## Library-matched metabolites in Staphylococcus aureus D712 cultures grown in CA-MHB

Staphylococcus aureus strain D712 was grown in liquid cation-adjusted Mueller-Hinton broth and sampled repeatedly over several hours of growth. The culture extracts were profiled by untargeted tandem mass spectrometry in positive ion mode, with compounds identified by spectral library matching, which names only a small share of the molecules present.

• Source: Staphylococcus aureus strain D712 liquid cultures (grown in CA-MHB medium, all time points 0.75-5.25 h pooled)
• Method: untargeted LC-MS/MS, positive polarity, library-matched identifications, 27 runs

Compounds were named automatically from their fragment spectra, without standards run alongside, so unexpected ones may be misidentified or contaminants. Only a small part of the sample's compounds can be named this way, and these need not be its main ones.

C10:0 N-Acyl arginine: seen in 27 of 27 runs; cyclo(Tyr-Pro): seen in 18 of 27 runs; C10:0 N-Acyl tyrosine: seen in 7 of 27 runs; Phe-C10:0: seen in 4 of 27 runs; Phe-C8:0: seen in 2 of 27 runs.

N-acyl amino acids with octanoyl or decanoyl chains on arginine, tyrosine and phenylalanine make up much of the list, together with the diketopiperazine cyclo(Tyr-Pro). Components of the peptide-rich broth may contribute to some of these signals.